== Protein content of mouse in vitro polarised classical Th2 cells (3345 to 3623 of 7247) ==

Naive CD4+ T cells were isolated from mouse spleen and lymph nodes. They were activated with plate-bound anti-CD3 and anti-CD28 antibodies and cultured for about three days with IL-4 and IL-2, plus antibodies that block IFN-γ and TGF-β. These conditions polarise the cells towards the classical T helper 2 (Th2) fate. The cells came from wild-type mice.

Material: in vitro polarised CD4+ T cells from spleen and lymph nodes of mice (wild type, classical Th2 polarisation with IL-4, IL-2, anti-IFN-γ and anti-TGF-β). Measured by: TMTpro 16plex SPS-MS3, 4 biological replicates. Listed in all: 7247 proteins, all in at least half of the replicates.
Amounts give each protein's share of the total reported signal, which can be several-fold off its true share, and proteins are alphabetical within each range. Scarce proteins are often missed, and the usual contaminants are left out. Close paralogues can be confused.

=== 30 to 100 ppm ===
symbol	accession	name
Abcb8	Q9CXJ4	Mitochondrial potassium channel ATP-binding subunit
Abhd16a	Q9Z1Q2	Phosphatidylserine lipase ABHD16A
Acot13	Q9CQR4	Acyl-coenzyme A thioesterase 13
Acot8	P58137	Acyl-coenzyme A thioesterase 8
Ak3	Q9WTP7	GTP:AMP phosphotransferase AK3, mitochondrial
Akap12	Q9WTQ5	A-kinase anchor protein 12
Aldh1b1	Q9CZS1	Aldehyde dehydrogenase X, mitochondrial
Amacr	O09174	Alpha-methylacyl-CoA racemase
Arid3a	Q62431	AT-rich interactive domain-containing protein 3A
Ark2n	Q8BH50	Protein ARK2N
Arl6ip5	Q8R5J9	PRA1 family protein 3
Arpc3	Q9JM76	Actin-related protein 2/3 complex subunit 3
As3mt	Q91WU5	Arsenite methyltransferase
Atf7	Q8R0S1	Cyclic AMP-dependent transcription factor ATF-7
Aurka	P97477	Aurora kinase A
Babam1	Q3UI43	BRISC and BRCA1-A complex member 1
Baz2a	Q91YE5	Bromodomain adjacent to zinc finger domain protein 2A
Bcap29	Q61334	B-cell receptor-associated protein 29
Bcat1	P24288	Branched-chain-amino-acid aminotransferase, cytosolic
Bclaf3	A2AG58	BCLAF1 and THRAP3 family member 3
Bdp1	Q571C7	Transcription factor TFIIIB component B'' homolog
Bles03	Q8VD62	UPF0696 protein C11orf68 homolog
Bola1	Q9D8S9	BolA-like protein 1
Brap	Q99MP8	BRCA1-associated protein
Brd3	Q8K2F0	Bromodomain-containing protein 3
Casp1	P29452	Caspase-1
Cbll1	Q9JIY2	E3 ubiquitin-protein ligase Hakai
Ccdc51	Q3URS9	Mitochondrial potassium channel
Ccdc9	Q8VC31	Coiled-coil domain-containing protein 9
Ccnb2	P30276	G2/mitotic-specific cyclin-B2
Ccnd2	P30280	G1/S-specific cyclin-D2
Cd2bp2	Q9CWK3	CD2 antigen cytoplasmic tail-binding protein 2
Cd84	Q18PI6	SLAM family member 5
Cdca2	Q14B71	Cell division cycle-associated protein 2
Cdyl	Q9WTK2	Chromodomain Y-like protein
Cenpc	P49452	Centromere protein C
Cenph	Q9QYM8	Centromere protein H
Cep120	Q7TSG1	Centrosomal protein of 120 kDa
Cep85	Q8BMK0	Centrosomal protein of 85 kDa
Cetn3	O35648	Centrin-3
Cfdp1	O88271	Craniofacial development protein 1
Clk4	O35493	Dual specificity protein kinase CLK4
Cltb	Q6IRU5	Clathrin light chain B
Cnot6l	Q8VEG6	CCR4-NOT transcription complex subunit 6-like
Cog7	Q3UM29	Conserved oligomeric Golgi complex subunit 7
Coq6	Q8R1S0	Ubiquinone biosynthesis monooxygenase COQ6, mitochondrial
Coro2a	Q8C0P5	Coronin-2A
Crbn	Q8C7D2	Protein cereblon
Cstdc4	B2RV77	Cystatin domain containing 4
Ctla2a	P12399	Protein CTLA-2-alpha
Ctnna1	P26231	Catenin alpha-1
Cxxc1	Q9CWW7	CXXC-type zinc finger protein 1
Cyc1	Q9D0M3	Cytochrome c1, heme protein, mitochondrial
Dapk3	O54784	Death-associated protein kinase 3
Dcaf8	Q8N7N5	DDB1- and CUL4-associated factor 8
Dda1	Q9D9Z5	DET1- and DDB1-associated protein 1
Ddx19b	Q8BZY3	RNA helicase
Dhcr7	O88455	7-dehydrocholesterol reductase
Dhrs7	Q9CXR1	Dehydrogenase/reductase SDR family member 7
Dmxl1	Q6PNC0	DmX-like protein 1
Dnaja3	Q99M87	DnaJ homolog subfamily A member 3, mitochondrial
Dnaja4	Q9JMC3	DnaJ homolog subfamily A member 4
Dnajb1	Q9QYJ3	DnaJ homolog subfamily B member 1
Dnm3	Q8BZ98	Dynamin-3
DSCC1	Q14AI0	Sister chromatid cohesion protein DCC1
Dstn	Q9R0P5	Destrin
Dtd2	Q8BHA3	D-aminoacyl-tRNA deacylase 2
Dtx3l	Q3UIR3	E3 ubiquitin-protein ligase DTX3L
Dynlt1	P51807	Dynein light chain Tctex-type 1
E2f4	Q8R0K9	Transcription factor E2F4
Ecd	Q9CS74	Protein ecdysoneless homolog
Emsy	Q8BMB0	BRCA2-interacting transcriptional repressor EMSY
Epn1	Q80VP1	Epsin-1
Eri1	Q7TMF2	3'-5' exoribonuclease 1
Etv6	P97360	Transcription factor ETV6
Evi2b	Q8VD58	Protein EVI2B
Exosc8	Q9D753	Exosome complex component RRP43
Fam117b	Q3U3E2	Protein FAM117B
Fam177a1	Q8BR63	Protein FAM177A1
Fam20b	Q8VCS3	Glycosaminoglycan xylosylkinase
Fastkd2	Q922E6	FAST kinase domain-containing protein 2, mitochondrial
Fdft1	P53798	Squalene synthase
Fdxr	Q61578	NADPH:adrenodoxin oxidoreductase, mitochondrial
Fntb	Q8K2I1	Protein farnesyltransferase subunit beta
Ftsj1	Q8CBC7	tRNA (cytidine(32)/guanosine(34)-2'-O)-methyltransferase
Fundc2	Q9D6K8	FUN14 domain-containing protein 2
Galnt6	Q8C7U7	Polypeptide N-acetylgalactosaminyltransferase 6
Gatm	Q9D964	Glycine amidinotransferase, mitochondrial
Gcsh	Q91WK5	Glycine cleavage system H protein, mitochondrial
Gmpr2	Q99L27	GMP reductase 2
Gtf2h2	Q9JIB4	General transcription factor IIH subunit 2
Gtse1	Q8R080	G2 and S phase-expressed protein 1
Gyg1	Q9R062	Glycogenin-1
Hdac4	Q6NZM9	Histone deacetylase 4
Hexa	P29416	Beta-hexosaminidase subunit alpha
Hint3	Q9CPS6	Adenosine 5'-monophosphoramidase HINT3
Hivep3	A2A884	Transcription factor HIVEP3
Hspa13	Q8BM72	Heat shock 70 kDa protein 13
Ints2	Q80UK8	Integrator complex subunit 2
Ints7	Q7TQK1	Integrator complex subunit 7
Ip6k1	Q6PD10	Inositol hexakisphosphate kinase 1
Irak4	Q8R4K2	Interleukin-1 receptor-associated kinase 4
Isca2	Q9DCB8	Iron-sulfur cluster assembly 2 homolog, mitochondrial
Itpkb	B2RXC2	Kinase
Jpt1	P97825	Jupiter microtubule associated homolog 1
Kdm4b	Q91VY5	Lysine-specific demethylase 4B
Khdc4	Q3TCX3	KH homology domain-containing protein 4
Kif18b	Q6PFD6	Kinesin-like protein KIF18B
Kifbp	Q6ZPU9	KIF-binding protein
Lamp1	P11438	Lysosome-associated membrane glycoprotein 1
Lancl1	O89112	Glutathione S-transferase LANCL1
Ldah	Q8BVA5	Lipid droplet-associated hydrolase
Lemd2	Q6DVA0	LEM domain-containing protein 2
Lgals3	P16110	Galectin-3
Lilrb4a	Q64281	Leukocyte immunoglobulin-like receptor subfamily B member 4A
Lin9	Q8C735	Protein lin-9 homolog
Lmna	P48678	Prelamin-A/C
Lonp2	Q9DBN5	Lon protease homolog 2, peroxisomal
Lsm12	Q9D0R8	Protein LSM12
Lsm14b	Q8CGC4	Protein LSM14 homolog B
Lyst	P97412	Lysosomal-trafficking regulator
Man1a1	P45700	Mannosyl-oligosaccharide 1,2-alpha-mannosidase IA
Map2k3	O09110	Dual specificity mitogen-activated protein kinase kinase 3
Mavs	Q8VCF0	Mitochondrial antiviral-signaling protein
Med20	Q9R0X0	Mediator of RNA polymerase II transcription subunit 20
Med4	Q9CQA5	Mediator of RNA polymerase II transcription subunit 4
Mepce	Q8K3A9	7SK snRNA methylphosphate capping enzyme
Mettl16	Q9CQG2	RNA N(6)-adenosine-methyltransferase METTL16
Mff	Q6PCP5	Mitochondrial fission factor
Mgme1	Q9CXC3	Mitochondrial genome maintenance exonuclease 1
Mis18bp1	Q80WQ8	Mis18-binding protein 1
Mpp7	Q8BVD5	MAGUK p55 subfamily member 7
Mrps10	Q80ZK0	Small ribosomal subunit protein uS10m
Msh3	P13705	DNA mismatch repair protein Msh3
Msmo1	Q9CRA4	Methylsterol monooxygenase 1
Msra	Q9D6Y7	Mitochondrial peptide methionine sulfoxide reductase
Mtco1	P00397	Cytochrome c oxidase subunit 1
Mtmr6	Q8VE11	Phosphatidylinositol-3,5-bisphosphate 3-phosphatase MTMR6
Nab2	Q61127	NGFI-A-binding protein 2
Nacc1	Q7TSZ8	Nucleus accumbens-associated protein 1
Nadk2	Q8C5H8	NAD kinase 2, mitochondrial
Nck2	O55033	Cytoplasmic protein NCK2
Nde1	Q9CZA6	Nuclear distribution protein nudE homolog 1
Ndufa6	Q9CQZ5	NADH dehydrogenase [ubiquinone] 1 alpha subcomplex subunit 6
Ndufb10	Q9DCS9	NADH dehydrogenase [ubiquinone] 1 beta subcomplex subunit 10
Ndufb11	O09111	NADH dehydrogenase [ubiquinone] 1 beta subcomplex subunit 11, mitochondrial
Ndufs5	Q99LY9	NADH dehydrogenase [ubiquinone] iron-sulfur protein 5
Nefh	P19246	Neurofilament heavy polypeptide
Nenf	Q9CQ45	Neudesin
Nob1	Q8BW10	RNA-binding protein NOB1
Nom1	Q3UFM5	Nucleolar MIF4G domain-containing protein 1
Nop16	Q9CPT5	Nucleolar protein 16
Npat	Q8BMA5	Protein NPAT
Nptn	P97300	Neuroplastin
Nr2c2	P49117	Nuclear receptor subfamily 2 group C member 2
Ntpcr	Q9CQA9	Cancer-related nucleoside-triphosphatase homolog
Nusap1	Q9ERH4	Nucleolar and spindle-associated protein 1
Oas3	Q8VI93	2'-5'-oligoadenylate synthase 3
Osbpl2	Q8BX94	Oxysterol-binding protein-related protein 2
Otud6b	Q8K2H2	Deubiquitinase OTUD6B
Parp2	O88554	Poly [ADP-ribose] polymerase 2
Paxip1	Q6NZQ4	PAX-interacting protein 1
Pcgf5	Q3UK78	Polycomb group RING finger protein 5
Pclaf	Q9CQX4	PCNA-associated factor
Pdcd6	P12815	Programmed cell death protein 6
Pdlim2	Q8R1G6	PDZ and LIM domain protein 2
Phax	Q9JJT9	Phosphorylated adapter RNA export protein
Phf14	Q9D4H9	PHD finger protein 14
Pip4k2c	Q91XU3	Phosphatidylinositol 5-phosphate 4-kinase type-2 gamma
Pip5k1a	P70182	Phosphatidylinositol 4-phosphate 5-kinase type-1 alpha
Pisd	Q8BSF4	Phosphatidylserine decarboxylase proenzyme, mitochondrial
Pitpnm1	O35954	Membrane-associated phosphatidylinositol transfer protein 1
Plcl2	Q8K394	Inactive phospholipase C-like protein 2
Plk1	Q07832	Serine/threonine-protein kinase PLK1
Pole3	Q9JKP7	DNA polymerase epsilon subunit 3
Pole4	Q9CQ36	DNA polymerase epsilon subunit 4
Ppcs	Q8VDG5	Phosphopantothenate--cysteine ligase
Ppfibp1	Q8C8U0	Liprin-beta-1
Ppil1	Q9D0W5	Peptidyl-prolyl cis-trans isomerase-like 1
Ppp1cb	P62141	Serine/threonine-protein phosphatase PP1-beta catalytic subunit
Prc1	Q99K43	Protein regulator of cytokinesis 1
Prkcq	Q02111	Protein kinase C theta type
Prpf39	Q8K2Z2	Pre-mRNA-processing factor 39
Prrc1	Q3UPH1	Protein PRRC1
Psmb10	O35955	Proteasome subunit beta type-10
Ptp4a2/Ptp4a1	O70274	Protein tyrosine phosphatase type IVA 2
Ptpn12	P35831	Tyrosine-protein phosphatase non-receptor type 12
Rab21	P35282	Ras-related protein Rab-21
Rabl6	Q5U3K5	Rab-like protein 6
Ralbp1	Q62172	RalA-binding protein 1
Ralgapa2	A3KGS3	Ral GTPase-activating protein subunit alpha-2
Rassf1	Q99MK9	Ras association domain-containing protein 1
Rb1cc1	Q9ESK9	RB1-inducible coiled-coil protein 1
Rbl1	Q64701	Retinoblastoma-like protein 1
Rcn1	Q05186	Reticulocalbin-1
Rcor1	Q8CFE3	REST corepressor 1
Rdh14	Q9ERI6	Retinol dehydrogenase 14
Rfx5	Q9JL61	DNA-binding protein Rfx5
Rgs14	P97492	Regulator of G-protein signaling 14
Rilpl2	Q99LE1	RILP-like protein 2
Ripk2	P58801	Receptor-interacting serine/threonine-protein kinase 2
Rmc1	Q8VC42	Regulator of MON1-CCZ1 complex
Rmdn1	Q9DCV4	Regulator of microtubule dynamics protein 1
Rnf10	Q3UIW5	E3 ubiquitin-protein ligase RNF10
Rpl27	P61358	Large ribosomal subunit protein eL27
Rpp25l	Q99JH1	Ribonuclease P protein subunit p25-like protein
Rptor	Q8K4Q0	Regulatory-associated protein of mTOR
Rpusd4	Q9CWX4	Pseudouridylate synthase RPUSD4, mitochondrial
Rtn4	Q99P72	Reticulon-4
Sap130	Q8BIH0	Histone deacetylase complex subunit SAP130
Scaf1	Q5U4C3	Splicing factor, arginine/serine-rich 19
Sdf2l1	Q9ESP1	Stromal cell-derived factor 2-like protein 1
Sec14l1	A8Y5H7	SEC14-like protein 1
Selenof	Q9ERR7	Selenoprotein F
Selenoh	Q3UQA7	Selenoprotein H
Sema4f	Q9Z123	Semaphorin-4F
Senp7	Q8BUH8	Sentrin-specific protease 7
Shq1	Q7TMX5	Protein SHQ1 homolog
Sirt1	Q923E4	NAD-dependent protein deacetylase sirtuin-1
Slc12a2	P55012	Solute carrier family 12 member 2
Slc1a5	P51912	Neutral amino acid transporter B(0)
Smarca2	Q6DIC0	SWI/SNF-related matrix-associated actin-dependent regulator of chromatin subfamily A member 2
Smg5	Q6ZPY2	Nonsense-mediated mRNA decay factor SMG5
Snf8	Q9CZ28	Vacuolar-sorting protein SNF8
Snrpb2	Q9CQI7	U2 small nuclear ribonucleoprotein B''
Snx3	O70492	Sorting nexin-3
Sp100	O35892	Nuclear autoantigen Sp-100
Spin4	Q8K1L2	Spindlin-4
Sqle	P52019	Squalene monooxygenase
Ssbp1	Q9CYR0	Single-stranded DNA-binding protein, mitochondrial
Stat5b	P42232	Signal transducer and activator of transcription 5B
Stk17b	Q8BG48	Serine/threonine-protein kinase 17B
Stk24	Q99KH8	Serine/threonine-protein kinase 24
Stx5	Q8K1E0	Syntaxin-5
Stx8	O88983	Syntaxin-8
Supt20h	Q7TT00	Transcription factor SPT20 homolog
Supv3l1	Q80YD1	ATP-dependent RNA helicase SUPV3L1, mitochondrial
Tapt1	Q4VBD2	Transmembrane anterior posterior transformation protein 1
Tbc1d10a	P58802	TBC1 domain family member 10A
Tbc1d10c	Q8C9V1	Carabin
Tbc1d9b	Q5SVR0	TBC1 domain family member 9B
Tcf20	Q9EPQ8	Transcription factor 20
Tdp1	Q8BJ37	Tyrosyl-DNA phosphodiesterase 1
Tent4b	Q68ED3	Terminal nucleotidyltransferase 4B
Terf2ip	Q91VL8	Telomeric repeat-binding factor 2-interacting protein 1
Tesc	Q9JKL5	Calcineurin B homologous protein 3
Thg1l	Q9CY52	Probable tRNA(His) guanylyltransferase
Timm9	Q9WV98	Mitochondrial import inner membrane translocase subunit Tim9
Tonsl	Q6NZL6	Tonsoku-like protein
Trappc11	B2RXC1	Trafficking protein particle complex subunit 11
Trappc12	Q8K2L8	Trafficking protein particle complex subunit 12
Trim12c	D3Z3L3	Tripartite motif-containing 12C
Trim34a	Q99PP6	E3 ubiquitin-protein ligase TRIM34A
Triobp	Q99KW3	TRIO and F-actin-binding protein
Trmt1	Q3TX08	tRNA (guanine(26)-N(2))-dimethyltransferase
Tsn	Q62348	Translin
Ttc13	A0A1L1SSC7	Tetratricopeptide repeat domain 13
Ttc38	A3KMP2	Tetratricopeptide repeat protein 38
Ube2q1	Q7TSS2	Ubiquitin-conjugating enzyme E2 Q1
Ube2q2	Q8K2Z8	Ubiquitin-conjugating enzyme E2 Q2
Vamp2	P63044	Vesicle-associated membrane protein 2
Vipas39	Q8BGQ1	Spermatogenesis-defective protein 39 homolog
Vma22	Q8VE99	Vacuolar ATPase assembly protein VMA22
Vps26a	P40336	Vacuolar protein sorting-associated protein 26A
Vps33a	Q9D2N9	Vacuolar protein sorting-associated protein 33A
Wbp2	P97765	WW domain-binding protein 2
Wdr6	Q99ME2	tRNA (34-2'-O)-methyltransferase regulator WDR6
Xpo6	Q924Z6	Exportin-6
Xrcc1	Q60596	DNA repair protein XRCC1
Xrcc4	Q924T3	DNA repair protein XRCC4
Zbtb7a	O88939	Zinc finger and BTB domain-containing protein 7A
Zc3h4	Q6ZPZ3	Zinc finger CCCH domain-containing protein 4
Zcchc9	Q8R1J3	Zinc finger CCHC domain-containing protein 9
Zeb1	Q64318	Zinc finger E-box-binding homeobox 1
Zfand5	O88878	AN1-type zinc finger protein 5
Zfp280b	Q505F4	Zinc finger protein 280B
Zfp36l2	P23949	mRNA decay activator protein ZFP36L2
Znf326	O88291	DBIRD complex subunit ZNF326
Znf593	Q9DB42	Zinc finger protein 593